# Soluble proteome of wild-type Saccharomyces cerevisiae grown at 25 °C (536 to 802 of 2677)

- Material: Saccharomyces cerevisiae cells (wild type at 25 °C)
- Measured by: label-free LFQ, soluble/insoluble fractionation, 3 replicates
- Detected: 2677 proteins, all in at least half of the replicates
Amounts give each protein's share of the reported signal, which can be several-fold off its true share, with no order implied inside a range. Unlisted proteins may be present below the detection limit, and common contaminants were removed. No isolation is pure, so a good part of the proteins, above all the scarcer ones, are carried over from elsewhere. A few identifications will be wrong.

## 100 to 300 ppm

| gene | protein | known location |
| --- | --- | --- |
| ABP140 | tRNA(Thr) (cytosine(32)-N(3))-methyltransferase | cytoplasm and cytoskeleton |
| ADE1 | Phosphoribosylaminoimidazole-succinocarboxamide synthase |  |
| ADE4 | Amidophosphoribosyltransferase |  |
| AIM45 | Probable electron transfer flavoprotein subunit alpha, mitochondrial | mitochondrion |
| AIM9 | Altered inheritance of mitochondria protein 9, mitochondrial | mitochondrion |
| AIP1 | Actin-interacting protein 1 | cytoplasm and cytoskeleton |
| ALD4 | Potassium-activated aldehyde dehydrogenase, mitochondrial | mitochondrion |
| ALD5 | Aldehyde dehydrogenase 5, mitochondrial | mitochondrion |
| ALT1 | Alanine aminotransferase, mitochondrial | mitochondrion |
| APL4 | AP-1 complex subunit gamma-1 | cytoplasm and Golgi |
| ARC15 | Actin-related protein 2/3 complex subunit 5 | cytoplasm and cytoskeleton |
| ARC40 | Actin-related protein 2/3 complex subunit 1 | cytoplasm and cytoskeleton |
| ARG8 | Acetylornithine aminotransferase, mitochondrial | mitochondrion |
| ASI2 | Protein ASI2 | nucleus |
| ASK10 | Activator of SKN7 protein 10 | cytoplasm |
| ATP14 | ATP synthase subunit H, mitochondrial | mitochondrion |
| ATP7 | ATP synthase subunit d, mitochondrial | mitochondrion |
| BCP1 | Protein BCP1 | cytoplasm and nucleus |
| BMH2 | Protein BMH2 | cytoplasm and nucleus |
| BRE1 | E3 ubiquitin-protein ligase BRE1 | nucleus |
| BRX1 | Ribosome biogenesis protein BRX1 | nucleus and nucleolus |
| CAF20 | Cap-associated protein CAF20 | cytoplasm |
| CAP1 | F-actin-capping protein subunit alpha | cytoplasm and cytoskeleton |
| CAP2 | F-actin-capping protein subunit beta | cytoplasm and cytoskeleton |
| CBF1 | Centromere-binding protein 1 | nucleus and mitochondrion |
| CCS1 | Superoxide dismutase 1 copper chaperone | cytoplasm and mitochondrion |
| CCW14 | Covalently-linked cell wall protein 14 | secreted and cell wall |
| CDC12 | Cell division control protein 12 | membrane and bud neck |
| CIC1 | Proteasome-interacting protein CIC1 | nucleus and nucleolus |
| CLC1 | Clathrin light chain | cytoplasmic vesicle membrane and membrane |
| COP1 | Coatomer subunit alpha | cytoplasm and Golgi |
| CPA1 | Carbamoyl phosphate synthase arginine-specific small chain | cytoplasm |
| CPR5 | Peptidyl-prolyl cis-trans isomerase D | endoplasmic reticulum |
| CPS1 | Carboxypeptidase S | vacuole |
| CRP1 | Cruciform DNA-recognizing protein 1 |  |
| CUB1 | Cu(2+) suppressing and bleomycin sensitive protein 1 | cytoplasm and nucleus |
| CWP1 | Cell wall protein CWP1 | secreted and cell wall |
| CYC8 | General transcriptional corepressor CYC8 | nucleus |
| DIP2 | U3 small nucleolar RNA-associated protein 12 | nucleus and nucleolus |
| DLD2 | D-2-hydroxyglutarate--pyruvate transhydrogenase DLD2 | mitochondrion |
| DSK2 | Ubiquitin domain-containing protein DSK2 | nucleus |
| DST1 | Transcription elongation factor S-II | nucleus |
| EBP2 | rRNA-processing protein EBP2 | nucleus and nucleolus |
| EFM5 | Protein-lysine N-methyltransferase EFM5 | cytoplasm |
| EIS1 | Eisosome protein 1 | cytoplasmic granule and cell membrane |
| EMG1 | Ribosomal RNA small subunit methyltransferase NEP1 | nucleus and nucleolus |
| ERG12 | Mevalonate kinase | cytoplasm and cytosol |
| ERG6 | Sterol 24-C-methyltransferase ERG6 | microsome and mitochondrion |
| ERG8 | Phosphomevalonate kinase | cytoplasm |
| ETR1 | Enoyl-[acyl-carrier-protein] reductase, mitochondrial | mitochondrion |
| ETT1 | Enhancer of translation termination 1 | nucleus |
| FAA1 | Long-chain-fatty-acid--CoA ligase 1 | lipid droplet and cell membrane |
| FAA4 | Long-chain-fatty-acid--CoA ligase 4 | lipid droplet |
| FDC1 | Ferulic acid decarboxylase 1 | cytoplasm |
| GAS1 | 1,3-beta-glucanosyltransferase GAS1 | cell membrane and secreted |
| GCV3 | Glycine cleavage system H protein, mitochondrial | mitochondrion |
| GCY1 | Glycerol 2-dehydrogenase (NADP(+)) | cytoplasm |
| GDI1 | Rab GDP-dissociation inhibitor | cytoplasm |
| GET3 | ATPase GET3 | cytoplasm and endoplasmic reticulum |
| GGA2 | ADP-ribosylation factor-binding protein GGA2 | Golgi |
| GIM5 | Prefoldin subunit 5 |  |
| GIS2 | Zinc finger protein GIS2 | cytoplasm |
| GPH1 | Glycogen phosphorylase | cytoplasm and cytosol |
| GSH2 | Glutathione synthetase GSH2 |  |
| HAS1 | ATP-dependent RNA helicase HAS1 | nucleus and nucleolus |
| HCS1 | DNA polymerase alpha-associated DNA helicase A | cytoplasm and nucleus |
| HEM2 | Delta-aminolevulinic acid dehydratase |  |
| HIS1 | ATP phosphoribosyltransferase | cytoplasm |
| HOM3 | Aspartokinase |  |
| HSP78 | Heat shock protein 78, mitochondrial | mitochondrion |
| HSP82 | ATP-dependent molecular chaperone HSP82 | cytoplasm |
| HYR1 | Glutathione peroxidase-like peroxiredoxin HYR1 | cytoplasm and mitochondrion |
| IDP3/IDP2 | Isocitrate dehydrogenase [NADP] |  |
| LAP3 | Cysteine proteinase 1, mitochondrial | cytoplasm and mitochondrion |
| LSB1 | LAS seventeen-binding protein 1 | cytoplasm and nucleus |
| LSC2 | Succinate--CoA ligase [ADP-forming] subunit beta, mitochondrial | mitochondrion |
| LSG1 | Large subunit GTPase 1 | cytoplasm |
| LSM5 | LSM complex subunit LSM5 | nucleus and nucleolus |
| LYS2 | L-2-aminoadipate reductase |  |
| LYS4 | Homoaconitase, mitochondrial | mitochondrion |
| MAM33 | Mitochondrial acidic protein MAM33 | mitochondrion |
| MAP1 | Methionine aminopeptidase 1 | cytoplasm |
| MCK1 | Protein kinase MCK1 |  |
| MDH3 | Malate dehydrogenase, peroxisomal | peroxisome |
| MKT1 | Post-transcriptional regulator MKT1 | cytoplasm and cytosol |
| MNP1 | Large ribosomal subunit protein bL12m | mitochondrion |
| MPP10 | U3 small nucleolar RNA-associated protein MPP10 | nucleus and nucleolus |
| MRI1 | Methylthioribose-1-phosphate isomerase | cytoplasm and nucleus |
| MTC1 | Maintenance of telomere capping protein 1 | cytoplasm and cytoplasmic vesicle |
| MTR4 | ATP-dependent RNA helicase DOB1 | nucleus |
| NAM7 | ATP-dependent helicase NAM7 | cytoplasm |
| NAN1 | NET1-associated nuclear protein 1 | nucleus and nucleolus |
| NHP6A | Non-histone chromosomal protein 6A | nucleus and chromosome |
| NIT3 | Omega-amidase NIT3 |  |
| NMA111 | Pro-apoptotic serine protease NMA111 | nucleus |
| NMD3 | 60S ribosomal export protein NMD3 | cytoplasm and nucleus |
| NMT1 | Glycylpeptide N-tetradecanoyltransferase | cytoplasm |
| NOG2 | Nucleolar GTP-binding protein 2 | nucleus and nucleolus |
| NOP4 | Nucleolar protein 4 | nucleus and nucleolus |
| NOP7 | Pescadillo homolog | nucleus and nucleolus |
| NPA3 | GPN-loop GTPase 1 | cytoplasm |
| NSP1 | Nucleoporin NSP1 | nucleus and nuclear pore complex |
| NUP2 | Nucleoporin NUP2 | nucleus and nuclear pore complex |
| OPY1 | Pleckstrin homology domain protein OPY1 | cell membrane and cytoplasm |
| PAC10 | Prefoldin subunit 3 |  |
| PAN5 | 2-dehydropantoate 2-reductase |  |
| PCM1 | Phosphoacetylglucosamine mutase | cytoplasm and nucleus |
| PDX3 | Pyridoxamine 5'-phosphate oxidase | mitochondrion |
| PEP4 | Saccharopepsin | vacuole |
| PEX25 | Peroxisomal membrane protein PEX25 | peroxisome |
| PGM1 | Phosphoglucomutase 1 | cytoplasm |
| PNP1 | Purine nucleoside phosphorylase |  |
| POR1 | Non-selective voltage-gated ion channel 1 | mitochondrion |
| PPT1 | Serine/threonine-protein phosphatase T | nucleus |
| PPX1 | Polyphosphatase |  |
| PRD1 | Saccharolysin | cytoplasm |
| PRE10 | Probable proteasome subunit alpha type-7 | cytoplasm and nucleus |
| PRE3 | Proteasome subunit beta type-1 | cytoplasm and nucleus |
| PRE6 | Proteasome subunit alpha type-4 | cytoplasm and nucleus |
| PRE9 | Proteasome subunit alpha type-3 | cytoplasm and nucleus |
| PRP43 | Pre-mRNA-splicing factor ATP-dependent RNA helicase PRP43 | nucleus |
| PRS1 | Ribose-phosphate pyrophosphokinase 1 | cytoplasm |
| PRX1 | Peroxiredoxin PRX1, mitochondrial | mitochondrion |
| PSE1 | Importin subunit beta-3 | cytoplasm and nucleus |
| PUF6 | Pumilio homology domain family member 6 | bud tip and nucleus |
| PUP1 | Proteasome subunit beta type-2 | cytoplasm and nucleus |
| PUP3 | Proteasome subunit beta type-3 | cytoplasm and nucleus |
| PUS1 | tRNA pseudouridine synthase 1 | nucleus |
| PUS7 | Multisubstrate pseudouridine synthase 7 | nucleus and cytoplasm |
| PWP1 | Periodic tryptophan protein 1 |  |
| RAP1 | DNA-binding protein RAP1 | nucleus and chromosome |
| RCN2 | Regulator of calcineurin 2 | cytoplasm |
| RDL1 | Thiosulfate:glutathione sulfurtransferase | mitochondrion |
| RFA1 | Replication factor A protein 1 | nucleus |
| RFA3 | Replication factor A protein 3 | nucleus |
| RIB5 | Riboflavin synthase |  |
| RPA43 | DNA-directed RNA polymerase I subunit RPA43 | nucleus and nucleolus |
| RPB2 | DNA-directed RNA polymerase II subunit RPB2 | nucleus |
| RPC19 | DNA-directed RNA polymerases I and III subunit RPAC2 | nucleus and nucleolus |
| RPL17B | Large ribosomal subunit protein uL22B | cytoplasm |
| RPL37A | Large ribosomal subunit protein eL37A | cytoplasm |
| RPN11 | Ubiquitin carboxyl-terminal hydrolase RPN11 |  |
| RPN13 | 26S proteasome regulatory subunit RPN13 | cytoplasm and nucleus |
| RPN6 | 26S proteasome regulatory subunit RPN6 |  |
| RPN8 | 26S proteasome regulatory subunit RPN8 |  |
| RPN9 | 26S proteasome regulatory subunit RPN9 |  |
| RPO21 | DNA-directed RNA polymerase II subunit RPB1 | nucleus |
| RPS29A | Small ribosomal subunit protein uS14A | cytoplasm |
| RPT2 | 26S proteasome regulatory subunit 4 homolog | cytoplasm and nucleus |
| RRB1 | Ribosome assembly protein RRB1 | nucleus |
| RRP12 | Ribosomal RNA-processing protein 12 | cytoplasm and nucleus |
| RRP9 | Ribosomal RNA-processing protein 9 | nucleus and nucleolus |
| RSC8 | Chromatin structure-remodeling complex protein RSC8 | nucleus |
| RTC3 | Restriction of telomere capping protein 3 | cytoplasm and nucleus |
| SDS22 | Protein phosphatase 1 regulatory subunit SDS22 | nucleus |
| SEC18 | Vesicular-fusion protein SEC18 | cytoplasm |
| SEC24 | Protein transport protein SEC24 | cytoplasm and cytoplasmic vesicle |
| SEC26 | Coatomer subunit beta | cytoplasm and Golgi |
| SER33 | D-3-phosphoglycerate dehydrogenase 2 |  |
| SGM1 | Protein SGM1 | Golgi |
| SHB17 | Sedoheptulose 1,7-bisphosphatase | cytoplasm and nucleus |
| SLA1 | Actin cytoskeleton-regulatory complex protein SLA1 | nucleus and cell membrane |
| SLA2 | Protein SLA2 | cell membrane and cytoplasm |
| SPT5 | Transcription elongation factor SPT5 | nucleus and mitochondrion |
| SRP1 | Importin subunit alpha | cytoplasm and perinuclear region |
| SRP14 | Signal recognition particle subunit SRP14 | cytoplasm and nucleus |
| SRP68 | Signal recognition particle subunit SRP68 | cytoplasm and nucleus |
| SRV2 | Adenylyl cyclase-associated protein | cytoplasm and cytoskeleton |
| SSD1 | Protein SSD1 |  |
| SVF1 | Ceramide-binding protein SVF1 | Golgi and endoplasmic reticulum |
| SWI3 | SWI/SNF complex subunit SWI3 | nucleus |
| THO1 | Protein THO1 |  |
| TIM13 | Mitochondrial import inner membrane translocase subunit TIM13 | mitochondrion |
| TMA7 | Translation machinery-associated protein 7 | cytoplasm and nucleus |
| TPS2 | Trehalose-phosphatase | cytoplasm |
| TRM82 | tRNA (guanine-N(7)-)-methyltransferase non-catalytic subunit TRM82 | nucleus |
| TRP1 | N-(5'-phosphoribosyl)anthranilate isomerase |  |
| TSL1 | Trehalose synthase complex regulatory subunit TSL1 | cytoplasm |
| TSR1 | Ribosome biogenesis protein TSR1 | cytoplasm and nucleus |
| TSR4 | 20S rRNA accumulation protein 4 | cytoplasm |
| TUB2 | Tubulin beta chain | cytoplasm and cytoskeleton |
| TUP1 | General transcriptional corepressor TUP1 | nucleus |
| UBC1 | Ubiquitin-conjugating enzyme E2 1 |  |
| UBP1 | Ubiquitin carboxyl-terminal hydrolase 1 |  |
| UGA1 | 4-aminobutyrate aminotransferase | cytoplasm |
| URA4 | Dihydroorotase |  |
| UTP14 | U3 small nucleolar RNA-associated protein 14 | nucleus and nucleolus |
| UTP4 | U3 small nucleolar RNA-associated protein 4 | nucleus and nucleolus |
| VMA6 | V-type proton ATPase subunit d | vacuole |
| VMA7 | V-type proton ATPase subunit F | vacuole |
| VPS1 | Vacuolar protein sorting-associated protein 1 | cytoplasm and cytoskeleton |
| YCR051W | Ankyrin repeat-containing protein YCR051W |  |
| YDL086W | Putative carboxymethylenebutenolidase |  |
| YER134C | Putative magnesium-dependent phosphatase YER134C | cytoplasm and nucleus |
| YFR006W | Uncharacterized peptidase YFR006W | membrane |
| YGL242C | Ankyrin repeat-containing protein YGL242C |  |
| YGR130C | Uncharacterized protein YGR130C |  |
| YIR035C | Uncharacterized oxidoreductase YIR035C |  |
| YJL055W | LOG family protein YJL055W |  |
| YKE2 | Prefoldin subunit 6 | nucleus |
| YKL033W-A | Probable pseudouridine-5'-phosphatase YKL033W-A |  |
| YKT6 | Synaptobrevin homolog YKT6 | cell membrane |
| YMR027W | Damage-control phosphatase YMR027W |  |
| YNL208W | Uncharacterized protein YNL208W | mitochondrion |
| YNR034W-A | Uncharacterized protein YNR034W-A | cytoplasm |
| YOR283W | Broad-specificity phosphatase YOR283W | cytoplasm and nucleus |

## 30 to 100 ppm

| gene | protein name | known location |
| --- | --- | --- |
| ARL1 | ADP-ribosylation factor-like protein 1 | Golgi |
| ARP2 | Actin-related protein 2 | cytoplasm and cytoskeleton |
| ARP9 | Actin-like protein ARP9 | nucleus |
| ATP15 | ATP synthase subunit epsilon, mitochondrial | mitochondrion |
| ATP3 | ATP synthase subunit gamma, mitochondrial | mitochondrion |
| CDC11 | Cell division control protein 11 | membrane and bud neck |
| CDC28 | Cyclin-dependent kinase 1 |  |
| CIR1 | Probable electron transfer flavoprotein subunit beta | mitochondrion |
| CSL4 | Exosome complex component CSL4 | cytoplasm and nucleus |
| DBP9 | ATP-dependent RNA helicase DBP9 | nucleus and nucleolus |
| DCS1 | m7GpppX diphosphatase | cytoplasm and perinuclear region |
| DHH1 | ATP-dependent RNA helicase DHH1 | cytoplasm and p-body |
| DIS3 | Exosome complex exonuclease DIS3 | cytoplasm and mitochondrion |
| DPH5 | Diphthine methyl ester synthase | cytoplasm |
| EAP1 | Protein EAP1 | cytoplasm |
| ENP1 | Essential nuclear protein 1 | cytoplasm and nucleus |
| ENT3 | Epsin-3 | cytoplasm and Golgi |
| GBP2 | Serine/arginine (SR)-type shuttling mRNA binding protein GBP2 | cytoplasm and nucleus |
| GCN20 | Protein GCN20 |  |
| GCV2 | Glycine dehydrogenase (decarboxylating), mitochondrial | mitochondrion |
| GLO2 | Hydroxyacylglutathione hydrolase, cytoplasmic isozyme | cytoplasm |
| GNA1 | Glucosamine 6-phosphate N-acetyltransferase |  |
| GPP2 | Glycerol-1-phosphate phosphohydrolase 2 | cytoplasm and nucleus |
| HCA4 | ATP-dependent RNA helicase HCA4 | nucleus and nucleolus |
| HOG1 | Mitogen-activated protein kinase HOG1 | cytoplasm and nucleus |
| HPM1 | Histidine protein methyltransferase 1 | cytoplasm and nucleus |
| IPI3 | Pre-rRNA-processing protein IPI3 | nucleus |
| KAP95 | Importin subunit beta-1 | cytoplasm and nucleus |
| LOC1 | 60S ribosomal subunit assembly/export protein LOC1 | nucleus and nucleolus |
| LSM6 | LSM complex subunit LSM6 | cytoplasm and nucleus |
| LSO2 | Protein LSO2 | nucleus and cytoplasm |
| LYS1 | Saccharopine dehydrogenase [NAD(+), L-lysine-forming] | peroxisome |
| MAK21 | Ribosome biogenesis protein MAK21 | nucleus and nucleolus |
| MLP1 | Protein MLP1 | nucleus and nuclear pore complex |
| NFU1 | NifU-like protein, mitochondrial | mitochondrion |
| NOC2 | Nucleolar complex protein 2 | nucleus and nucleolus |
| PAP1 | Poly(A) polymerase | nucleus |
| RBG2 | Ribosome-interacting GTPase 2 | cytoplasm |
| RDI1 | Rho GDP-dissociation inhibitor | cytoplasm |
| RIM1 | Single-stranded DNA-binding protein RIM1, mitochondrial | mitochondrion |
| RIP1 | Cytochrome b-c1 complex subunit Rieske, mitochondrial | mitochondrion |
| RPB8 | DNA-directed RNA polymerases I, II, and III subunit RPABC3 | nucleus |
| RPL39 | Large ribosomal subunit protein eL39 | cytoplasm |
| RPN3 | 26S proteasome regulatory subunit RPN3 |  |
| RRP8 | 25S rRNA (adenine(645)-N(1))-methyltransferase | nucleus and nucleolus |
| SAS10 | Something about silencing protein 10 | nucleus and nucleolus |
| SCD6 | Protein SCD6 | cytoplasm and p-body |
| SEC17 | Alpha-soluble NSF attachment protein | membrane |
| SEC28 | Coatomer subunit epsilon | cytoplasm and Golgi |
| SEC65 | Signal recognition particle subunit SEC65 | cytoplasm |
| SKP1 | Suppressor of kinetochore protein 1 | cytoplasm and nucleus |
| SOL1 | 6-phosphogluconolactonase-like protein 1 | cytoplasm and nucleus |
| SRM1 | Guanine nucleotide exchange factor SRM1 | nucleus |
| SUP35 | Eukaryotic peptide chain release factor GTP-binding subunit | cytoplasm |
| SYP1 | Suppressor of yeast profilin deletion | bud neck |
| TMA46 | Translation machinery-associated protein 46 | cytoplasm |
| TRM2 | tRNA (uracil(54)-C(5))-methyltransferase |  |
| UTR4 | Enolase-phosphatase E1 | cytoplasm and nucleus |
| VIP1 | Inositol hexakisphosphate and diphosphoinositol-pentakisphosphate kinase | cytoplasm and cytoskeleton |
| YGK1 | 5'-deoxynucleotidase YGK1 |  |
| YOL057W | Probable dipeptidyl peptidase 3 | cytoplasm |